## X-prolyl aminopeptidase 1 (XPNPEP1), Chlorocebus sabaeus

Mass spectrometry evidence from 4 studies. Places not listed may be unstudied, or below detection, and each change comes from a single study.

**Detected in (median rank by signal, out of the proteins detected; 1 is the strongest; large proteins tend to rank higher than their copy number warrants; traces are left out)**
• COS-7 cells; rank 1400 of 7900 (1 study)
• Vero E6 cells; rank 2100 of 6100 (1 study)
• Vero E6 cells (Chlorocebus sabaeus with Severe acute respiratory syndrome coronavirus 2); rank 2000 of 4400 (3 studies, 1300 to 2300)